## Phosphomevalonate kinase (Pmvk) in Rattus norvegicus

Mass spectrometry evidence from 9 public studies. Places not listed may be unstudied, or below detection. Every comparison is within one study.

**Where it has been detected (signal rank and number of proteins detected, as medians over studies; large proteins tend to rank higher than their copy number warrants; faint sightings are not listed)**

• liver; #2400 of 4300 (4 studies, 1900 to 3700)
• neurointermediate lobe of pituitary; #4200 of 7400 (2 studies, 3600 to 4900)
• hippocampus; #4900 of 8500 (2 studies, 4600 to 5200)
• INS-1E cells; #6600 of 10000 (1 study)

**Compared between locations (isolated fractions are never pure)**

• cytoplasm vs total lysate — Rattus norvegicus INS-1E cells — 2.5-fold higher (n=3)